Caenorhabditis elegans C30F12.2, ATPase N2B [Q95YE1]

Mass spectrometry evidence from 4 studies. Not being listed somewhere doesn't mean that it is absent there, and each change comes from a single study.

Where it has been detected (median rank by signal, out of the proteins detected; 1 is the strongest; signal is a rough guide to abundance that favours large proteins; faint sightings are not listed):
young adult [#3200 of 5200 (2 studies, 3000 to 3400)]
whole organism [#3300 of 5300 (1 study)]

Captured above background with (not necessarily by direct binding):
TurboID::PRG-1 pull-down vs TurboID::PIE-1 3'UTR control — TurboID proximity-labelling pull-downs from adult Caenorhabditis elegans — 4.6× (n=3)